== XP_005655354.1 (60S ribosomal protein L8), Sus scrofa ==

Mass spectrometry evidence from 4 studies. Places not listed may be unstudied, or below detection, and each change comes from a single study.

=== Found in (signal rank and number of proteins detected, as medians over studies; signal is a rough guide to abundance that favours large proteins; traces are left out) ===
- muscle satellite cells; #140 of 2700 (1 study)
- maxillary alveolar bone; #94 of 430 (1 study)
- mandibular alveolar bone; #96 of 400 (1 study)
- skeletal muscle (thigh); #390 of 1700 (1 study)
- skeletal muscle (upper arm); #380 of 1600 (1 study)
- skeletal muscle; #450 of 1800 (2 studies, 390 to 500)
- biceps femoris muscle; #450 of 910 (1 study)
- triceps brachii muscle; #610 of 950 (1 study)